Rattus norvegicus Gnpda2 – Glucosamine-6-phosphate isomerase

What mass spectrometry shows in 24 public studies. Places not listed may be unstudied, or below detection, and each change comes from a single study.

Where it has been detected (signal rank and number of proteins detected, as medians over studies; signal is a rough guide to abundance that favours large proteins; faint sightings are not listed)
- INS-1E cells	#1300 of 10000 (1 study)
- frontal cortex	#1900 of 6700 (1 study)
- neurointermediate lobe of pituitary	#2600 of 7400 (2 studies, 2000 to 3100)
- spinal cord	#2700 of 6700 (2 studies, 2300 to 3100)
- oligodendrocyte precursor cells	#2100 of 3400 (1 study)
- cerebral cortex	#2400 of 3900 (1 study)
- hippocampus	#2700 of 4800 (5 studies, 2000 to 3500)
- trigeminal ganglion	#2800 of 4800 (1 study)
- cultured neuronal cells	#3300 of 6300 (1 study)
- Sertoli cells	#2800 of 4400 (1 study)
- thymus	#2600 of 3800 (1 study)
- PC12 cells	#2700 of 3900 (1 study)
- right ventricle	#3200 of 5300 (1 study)
- spermatocytes	#2900 of 4300 (1 study)
- medial amygdala	#3000 of 4500 (1 study)
- right atrium	#3500 of 5700 (1 study)
- bone marrow mesenchymal stromal cells	#4100 of 7300 (1 study)
- glomerulus	#3800 of 6200 (1 study)
- heart	#4200 of 6500 (2 studies, 3900 to 4500)

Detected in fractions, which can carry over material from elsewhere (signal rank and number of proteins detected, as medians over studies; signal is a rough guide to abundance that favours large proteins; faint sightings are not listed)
- INS-1E cells, cytoplasm	#570 of 6800 (1 study)

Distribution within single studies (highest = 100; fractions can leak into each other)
- fractions of INS-1E cells: cytoplasm 100, whole 29, nucleus 1, membranes 1

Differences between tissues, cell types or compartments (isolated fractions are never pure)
- cytoplasm vs total lysate, in Rattus norvegicus INS-1E cells: 2.6× higher (n=3)
- membrane fraction vs total lysate, in Rattus norvegicus INS-1E cells: 33× lower (n=3)
- nucleus vs total lysate, in Rattus norvegicus INS-1E cells: 27× lower (n=3)